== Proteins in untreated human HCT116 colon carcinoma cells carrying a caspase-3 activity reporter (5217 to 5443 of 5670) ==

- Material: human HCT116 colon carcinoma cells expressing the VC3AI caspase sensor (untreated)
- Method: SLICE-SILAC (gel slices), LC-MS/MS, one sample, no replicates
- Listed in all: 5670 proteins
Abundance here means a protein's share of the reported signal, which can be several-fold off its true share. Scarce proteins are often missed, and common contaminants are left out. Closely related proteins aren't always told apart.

- ALAS1 5-aminolevulinate synthase, non-specific, mitochondrial  1.8 ppm
- ZNF592 Zinc finger protein 592  1.8 ppm
- C5orf24 UPF0461 protein C5orf24  1.8 ppm
- NCOA3 Nuclear receptor coactivator 3  1.8 ppm
- MGAT1 Alpha-1,3-mannosyl-glycoprotein 2-beta-N-acetylglucosaminyltransferase  1.8 ppm
- TADA1 Transcriptional adapter 1  1.8 ppm
- RBSN Rabenosyn-5  1.7 ppm
- GALNT5 Polypeptide N-acetylgalactosaminyltransferase 5  1.7 ppm
- EHBP1 EH domain-binding protein 1  1.7 ppm
- WDR47 WD repeat-containing protein 47  1.7 ppm
- CUL7 Cullin-7  1.7 ppm
- TP53 Cellular tumor antigen p53  1.7 ppm
- TRMT10A tRNA methyltransferase 10 homolog A  1.7 ppm
- HSCB Iron-sulfur cluster co-chaperone protein HscB  1.7 ppm
- C2orf76 UPF0538 protein C2orf76  1.7 ppm
- MND1 Meiotic nuclear division protein 1 homolog  1.7 ppm
- MFN1 Mitofusin-1  1.7 ppm
- ADAT2 tRNA-specific adenosine deaminase 2  1.7 ppm
- TDRD7 Tudor domain-containing protein 7  1.7 ppm
- FARP1 FERM, ARHGEF and pleckstrin domain-containing protein 1  1.7 ppm
- PSEN1 Presenilin-1  1.7 ppm
- BRPF1 Peregrin  1.7 ppm
- XYLB Xylulose kinase  1.7 ppm
- PTPN14 Tyrosine-protein phosphatase non-receptor type 14  1.7 ppm
- AHR/AHRR Aryl hydrocarbon receptor  1.7 ppm
- PCTP Phosphatidylcholine transfer protein  1.7 ppm
- DCAF6 DDB1- and CUL4-associated factor 6  1.7 ppm
- RAB31 Ras-related protein Rab-31  1.7 ppm
- BPGM Bisphosphoglycerate mutase  1.7 ppm
- TSEN2 tRNA-splicing endonuclease subunit Sen2  1.7 ppm
- NEU1 Sialidase-1  1.7 ppm
- DPYSL4 Dihydropyrimidinase-related protein 4  1.7 ppm
- PIAS4 E3 SUMO-protein ligase PIAS4  1.7 ppm
- MT-ND5 NADH-ubiquinone oxidoreductase chain 5  1.7 ppm
- SPAG1 Sperm-associated antigen 1  1.7 ppm
- VCPKMT Protein N-lysine methyltransferase METTL21D  1.7 ppm
- RAB28 Ras-related protein Rab-28  1.7 ppm
- LIG4 DNA ligase 4  1.7 ppm
- RANBP10 Ran-binding protein 10  1.7 ppm
- TCP11L1 T-complex protein 11-like protein 1  1.7 ppm
- ZNF574 Zinc finger protein 574  1.6 ppm
- AJUBA LIM domain-containing protein ajuba  1.6 ppm
- ARRB2 Beta-arrestin-2  1.6 ppm
- GTPBP6 Putative GTP-binding protein 6  1.6 ppm
- ELMO2 Engulfment and cell motility protein 2  1.6 ppm
- CCNL2 Cyclin-L2  1.6 ppm
- DROSHA Ribonuclease 3  1.6 ppm
- CDK6 Cyclin-dependent kinase 6  1.6 ppm
- TDP1 Tyrosyl-DNA phosphodiesterase 1  1.6 ppm
- PEX1 Peroxisomal ATPase PEX1  1.6 ppm
- SKA3 Spindle and kinetochore-associated protein 3  1.6 ppm
- RASAL2 Ras GTPase-activating protein nGAP  1.6 ppm
- ARHGEF10L Rho guanine nucleotide exchange factor 10-like protein  1.6 ppm
- PICK1 PRKCA-binding protein  1.6 ppm
- IFIT2 Interferon-induced protein with tetratricopeptide repeats 2  1.6 ppm
- POLE2 DNA polymerase epsilon subunit 2  1.6 ppm
- PHLDB1 Pleckstrin homology-like domain family B member 1  1.6 ppm
- FOSL1 Fos-related antigen 1  1.6 ppm
- RPUSD4 Pseudouridylate synthase RPUSD4, mitochondrial  1.6 ppm
- TNRC6A Trinucleotide repeat-containing gene 6A protein  1.6 ppm
- NTAQ1 Protein N-terminal glutamine amidohydrolase  1.6 ppm
- GMEB1 Glucocorticoid modulatory element-binding protein 1  1.6 ppm
- PMAIP1 Phorbol-12-myristate-13-acetate-induced protein 1  1.6 ppm
- KPTN KICSTOR complex protein kaptin  1.6 ppm
- MOSPD2 Motile sperm domain-containing protein 2  1.6 ppm
- MAFF Transcription factor MafF  1.6 ppm
- C1orf198 Uncharacterized protein C1orf198  1.6 ppm
- RAPGEF6 Rap guanine nucleotide exchange factor 6  1.6 ppm
- KIAA0319L Dyslexia-associated protein KIAA0319-like protein  1.6 ppm
- FAM8A1 Protein FAM8A1  1.6 ppm
- TOM1 Target of Myb1 membrane trafficking protein  1.6 ppm
- TLE5 TLE family member 5  1.6 ppm
- CDCA7L Cell division cycle-associated 7-like protein  1.6 ppm
- MCRIP2 MAPK regulated corepressor interacting protein 2  1.6 ppm
- TESC Calcineurin B homologous protein 3  1.6 ppm
- FUT8 Alpha-(1,6)-fucosyltransferase  1.6 ppm
- ANKRD46 Ankyrin repeat domain-containing protein 46  1.6 ppm
- ENPP4 Bis(5'-adenosyl)-triphosphatase ENPP4  1.6 ppm
- NDUFAF5 Arginine-hydroxylase NDUFAF5, mitochondrial  1.6 ppm
- TRIM27 Zinc finger protein RFP  1.6 ppm
- DIAPH3 Protein diaphanous homolog 3  1.6 ppm
- VAMP4 Vesicle-associated membrane protein 4  1.6 ppm
- MED13 Mediator of RNA polymerase II transcription subunit 13  1.6 ppm
- HOMER3 Homer protein homolog 3  1.5 ppm
- APC Adenomatous polyposis coli protein  1.5 ppm
- TRIM5 Tripartite motif-containing protein 5  1.5 ppm
- S100A8 Protein S100-A8  1.5 ppm
- CDC42EP1 Cdc42 effector protein 1  1.5 ppm
- DCP1B mRNA-decapping enzyme 1B  1.5 ppm
- S100A9 Protein S100-A9  1.5 ppm
- IFT56 Intraflagellar transport protein 56  1.5 ppm
- BIRC2 Baculoviral IAP repeat-containing protein 2  1.5 ppm
- IFRD2 Interferon-related developmental regulator 2  1.5 ppm
- BIRC5 Baculoviral IAP repeat-containing protein 5  1.5 ppm
- LIAS Lipoyl synthase, mitochondrial  1.5 ppm
- ZNF316 Zinc finger protein 316  1.5 ppm
- SP3 Transcription factor Sp3  1.5 ppm
- MTARC1 Mitochondrial amidoxime-reducing component 1  1.5 ppm
- MTMR2 Phosphatidylinositol-3,5-bisphosphate 3-phosphatase MTMR2  1.5 ppm
- GET1 Guided entry of tail-anchored proteins factor 1  1.5 ppm
- HEXIM2 Protein HEXIM2  1.5 ppm
- OSBPL2 Oxysterol-binding protein-related protein 2  1.5 ppm
- SMAD1 Mothers against decapentaplegic homolog 1  1.5 ppm
- RAB38 Ras-related protein Rab-38  1.5 ppm
- TOMM40L Mitochondrial import receptor subunit TOM40B  1.5 ppm
- VRK3 Serine/threonine-protein kinase VRK3  1.5 ppm
- FAM76B Protein FAM76B  1.5 ppm
- EDEM3 ER degradation-enhancing alpha-mannosidase-like protein 3  1.5 ppm
- FBXL8 F-box/LRR-repeat protein 8  1.5 ppm
- TOP3A DNA topoisomerase 3-alpha  1.5 ppm
- IFT74 Intraflagellar transport protein 74 homolog  1.5 ppm
- PALM Paralemmin-1  1.5 ppm
- PPP1R3D Protein phosphatase 1 regulatory subunit 3D  1.5 ppm
- METAP1D Methionine aminopeptidase 1D, mitochondrial  1.5 ppm
- TSC1 Hamartin  1.5 ppm
- AAK1 AP2-associated protein kinase 1  1.5 ppm
- NIPA1 Magnesium transporter NIPA1  1.5 ppm
- GUSB Beta-glucuronidase  1.5 ppm
- JOSD2 Josephin-2  1.5 ppm
- MTR Methionine synthase  1.5 ppm
- HPSE Heparanase  1.5 ppm
- ZNF644 Zinc finger protein 644  1.5 ppm
- RAB4B Ras-related protein Rab-4B  1.5 ppm
- NEURL4 Neuralized-like protein 4  1.5 ppm
- TSR2 Pre-rRNA-processing protein TSR2 homolog  1.5 ppm
- DNLZ DNL-type zinc finger protein  1.5 ppm
- SEC14L4 SEC14-like protein 4  1.5 ppm
- RDH10 Retinol dehydrogenase 10  1.5 ppm
- SKA1 SKA complex subunit 1  1.4 ppm
- MCAM Cell surface glycoprotein MUC18  1.4 ppm
- FNBP1L Formin-binding protein 1-like  1.4 ppm
- TUBE1 Tubulin epsilon chain  1.4 ppm
- CTSH Pro-cathepsin H  1.4 ppm
- BNIP2 BCL2/adenovirus E1B 19 kDa protein-interacting protein 2  1.4 ppm
- CDK13 Cyclin-dependent kinase 13  1.4 ppm
- RNF138 E3 ubiquitin-protein ligase RNF138  1.4 ppm
- ERF ETS domain-containing transcription factor ERF  1.4 ppm
- ERBB2/ERBB4 Receptor tyrosine-protein kinase erbB-2  1.4 ppm
- H6PD GDH/6PGL endoplasmic bifunctional protein  1.4 ppm
- MAD2L1BP MAD2L1-binding protein  1.4 ppm
- UQCC4 Ubiquinol-cytochrome c reductase complex assembly factor 4  1.4 ppm
- SPRED2 Sprouty-related, EVH1 domain-containing protein 2  1.4 ppm
- SMAP2 Stromal membrane-associated protein 2  1.4 ppm
- LRRC8E Volume-regulated anion channel subunit LRRC8E  1.4 ppm
- PCSK9 Proprotein convertase subtilisin/kexin type 9  1.4 ppm
- ZNF511 Zinc finger protein 511  1.4 ppm
- NDC1 Nucleoporin NDC1  1.4 ppm
- TACC2 Transforming acidic coiled-coil-containing protein 2  1.4 ppm
- AMMECR1L/AMMECR1 AMMECR1-like protein  1.4 ppm
- XPA DNA repair protein complementing XP-A cells  1.4 ppm
- KCTD9 BTB/POZ domain-containing protein KCTD9  1.4 ppm
- DMRTA1 Doublesex- and mab-3-related transcription factor A1  1.4 ppm
- TOMM7 Mitochondrial import receptor subunit TOM7 homolog  1.4 ppm
- INPP5B Type II inositol 1,4,5-trisphosphate 5-phosphatase  1.4 ppm
- SFT2D3 Vesicle transport protein SFT2C  1.4 ppm
- BRPF3 Bromodomain and PHD finger-containing protein 3  1.4 ppm
- SRGAP2 SLIT-ROBO Rho GTPase-activating protein 2  1.4 ppm
- Mgu Uroporphyrinogen-III synthase  1.4 ppm
- GIT2 ARF GTPase-activating protein GIT2  1.4 ppm
- TRPC4AP Short transient receptor potential channel 4-associated protein  1.4 ppm
- CIZ1 Cip1-interacting zinc finger protein  1.4 ppm
- TYW5 tRNA wybutosine-synthesizing protein 5  1.4 ppm
- ABHD6 Monoacylglycerol lipase ABHD6  1.4 ppm
- ULBP2/RAET1L/RAET1G UL16-binding protein 2  1.4 ppm
- EXOC6 Exocyst complex component 6  1.4 ppm
- WDR59 GATOR2 complex protein WDR59  1.3 ppm
- DMXL1 DmX-like protein 1  1.3 ppm
- SYNGR1 Synaptogyrin-1  1.3 ppm
- PLEKHO2 Pleckstrin homology domain-containing family O member 2  1.3 ppm
- TMEM40 Transmembrane protein 40  1.3 ppm
- ZNF668 Zinc finger protein 668  1.3 ppm
- COBLL1 Cordon-bleu protein-like 1  1.3 ppm
- YY2 Transcription factor YY2  1.3 ppm
- ENGASE Cytosolic endo-beta-N-acetylglucosaminidase  1.3 ppm
- MGA MAX gene-associated protein  1.3 ppm
- MARVELD1 MARVEL domain-containing protein 1  1.3 ppm
- MED19 Mediator of RNA polymerase II transcription subunit 19  1.3 ppm
- POMK Protein O-mannose kinase  1.3 ppm
- PTPRE Receptor-type tyrosine-protein phosphatase epsilon  1.3 ppm
- CENPC Centromere protein C  1.3 ppm
- PLPP6 Polyisoprenoid diphosphate/phosphate phosphohydrolase PLPP6  1.3 ppm
- ZNF609 Zinc finger protein 609  1.3 ppm
- NDUFAF1 Complex I intermediate-associated protein 30, mitochondrial  1.3 ppm
- ZBTB10 Zinc finger and BTB domain-containing protein 10  1.3 ppm
- DHX34 Probable ATP-dependent RNA helicase DHX34  1.3 ppm
- ABL1 Tyrosine-protein kinase ABL1  1.3 ppm
- NUDT14 Uridine diphosphate glucose pyrophosphatase NUDT14  1.3 ppm
- MICAL3 [F-actin]-monooxygenase MICAL3  1.3 ppm
- NCOA2 Nuclear receptor coactivator 2  1.3 ppm
- CDR2L Cerebellar degeneration-related protein 2-like  1.3 ppm
- WDSUB1 WD repeat, SAM and U-box domain-containing protein 1  1.3 ppm
- PTPRF Receptor-type tyrosine-protein phosphatase F  1.3 ppm
- AREG Amphiregulin  1.3 ppm
- ZSWIM8 Zinc finger SWIM domain-containing protein 8  1.3 ppm
- ATG101 Autophagy-related protein 101  1.3 ppm
- PRRC2B Protein PRRC2B  1.3 ppm
- USP40 Ubiquitin carboxyl-terminal hydrolase 40  1.3 ppm
- NFAT5 Nuclear factor of activated T-cells 5  1.3 ppm
- KCTD3 BTB/POZ domain-containing protein KCTD3  1.3 ppm
- ATF2/ATF7 Cyclic AMP-dependent transcription factor ATF-2  1.3 ppm
- MTRF1L Peptide chain release factor 1-like, mitochondrial  1.3 ppm
- PASK PAS domain-containing serine/threonine-protein kinase  1.3 ppm
- EP300 Histone acetyltransferase p300  1.3 ppm
- NACC2 Nucleus accumbens-associated protein 2  1.3 ppm
- TLK1 Serine/threonine-protein kinase tousled-like 1  1.3 ppm
- TGFBRAP1 Transforming growth factor-beta receptor-associated protein 1  1.3 ppm
- SLC27A1 Long-chain fatty acid transport protein 1  1.3 ppm
- ZNRF2 E3 ubiquitin-protein ligase ZNRF2  1.3 ppm
- LRIF1 Ligand-dependent nuclear receptor-interacting factor 1  1.3 ppm
- CDKN1B Cyclin-dependent kinase inhibitor 1B  1.2 ppm
- DAG1 Dystroglycan 1  1.2 ppm
- DHTKD1 2-oxoadipate dehydrogenase complex component E1  1.2 ppm
- STRADA STE20-related kinase adapter protein alpha  1.2 ppm
- MPP1 55 kDa erythrocyte membrane protein  1.2 ppm
- DNAJB2 DnaJ homolog subfamily B member 2  1.2 ppm
- OXNAD1 Oxidoreductase NAD-binding domain-containing protein 1  1.2 ppm
- UBE2J2 Ubiquitin-conjugating enzyme E2 J2  1.2 ppm
- HAUS1 HAUS augmin-like complex subunit 1  1.2 ppm
- ORC1 Origin recognition complex subunit 1  1.2 ppm
- LPGAT1 Acyl-CoA:lysophosphatidylglycerol acyltransferase 1  1.2 ppm
- GPATCH8 G patch domain-containing protein 8  1.2 ppm
- ANGEL1 Protein angel homolog 1  1.2 ppm
- POLR2M DNA-directed RNA polymerase II subunit GRINL1A  1.2 ppm
- TAF8 Transcription initiation factor TFIID subunit 8  1.2 ppm
- MRNIP MRN complex-interacting protein  1.2 ppm
- KLHL18 Kelch-like protein 18  1.2 ppm
- APBB2 Amyloid beta precursor protein binding family B member 2  1.2 ppm